== TPS2 (Trehalose-phosphatase), Candida albicans ==

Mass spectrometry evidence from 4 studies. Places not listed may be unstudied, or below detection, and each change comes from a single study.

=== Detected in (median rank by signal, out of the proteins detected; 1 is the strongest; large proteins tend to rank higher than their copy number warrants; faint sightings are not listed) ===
- cultured cells [rank 960 of 3600 (3 studies, 420 to 1300)]
- bone marrow-derived macrophages (Mus musculus with Candida albicans) [rank 2000 of 9300 (1 study)]

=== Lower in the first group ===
- Candida albicans SC5314 cells; Spider medium vs YNB minimal medium: 1.7-fold (n=4)